== ELP5 – Elongator complex protein 5 in Arabidopsis thaliana ==

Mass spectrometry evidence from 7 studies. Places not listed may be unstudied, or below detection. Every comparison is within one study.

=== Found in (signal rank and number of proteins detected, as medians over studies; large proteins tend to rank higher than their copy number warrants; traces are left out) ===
* seed  #3900 of 7800 (1 study)
* seedling  #3500 of 5500 (2 studies, 3200 to 3800)
* root  #4600 of 7100 (2 studies, 4300 to 4800)
* whole plant  #5500 of 8500 (2 studies, 4300 to 6700)